# CG32795 Transmembrane protein 120 homolog in Drosophila melanogaster [Q9U1M2]

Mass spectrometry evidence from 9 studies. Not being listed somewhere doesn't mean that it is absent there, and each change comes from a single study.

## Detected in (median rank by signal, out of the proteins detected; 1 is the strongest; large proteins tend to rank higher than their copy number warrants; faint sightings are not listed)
larva; no. 1400 of 5100 (2 studies, 700 to 2200)
midgut; no. 980 of 1900 (2 studies, 860 to 1100)
prepupa; no. 2100 of 6900 (1 study)
whole body; no. 2100 of 4900 (2 studies, 1700 to 2500)
head; no. 2700 of 4600 (4 studies, 680 to 2800)